Saccharomyces cerevisiae Protein CAF40 (CAF40)

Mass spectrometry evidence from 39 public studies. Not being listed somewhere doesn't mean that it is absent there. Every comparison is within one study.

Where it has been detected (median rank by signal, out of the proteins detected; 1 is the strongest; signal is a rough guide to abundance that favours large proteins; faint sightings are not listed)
- cultured cells: #2000 of 3800 (35 studies, middle half 1700 to 2300)
- meiotic cells: #1700 of 2600 (1 study)

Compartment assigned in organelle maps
- cytosol: yeast cells

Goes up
- haploid Saccharomyces cerevisiae cells grown in SCD medium | prior heat shock vs no heat shock, 1 h glucose starvation with antimycin A | 1.8-fold (n=4)

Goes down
- clarified lysate of Saccharomyces cerevisiae BY4742 cells from log-phase culture | desiccated and rehydrated soluble fraction vs total lysate | 1.6-fold (n=3)

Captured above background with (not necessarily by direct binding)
- GFP-trap pull-downs from Saccharomyces cerevisiae W303 cells | Mcm4-GFP pull-down vs untagged control, both untreated | 3.6-fold (n=4)
- GFP-trap pull-downs from Saccharomyces cerevisiae W303 cells | Mcm4-GFP pull-down vs untagged control, both with MMS | 7-fold (n=3)

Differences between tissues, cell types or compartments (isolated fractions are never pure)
- Saccharomyces cerevisiae cells expressing Elo3 bait grown in SCD complete medium | Elo3-isolated ER membranes vs whole cell lysate | 2.1-fold higher (n=3)
- Saccharomyces cerevisiae cells expressing Rtn1 bait grown in SCD complete medium | Rtn1-isolated ER membranes vs whole cell lysate | 2.1-fold higher (n=3)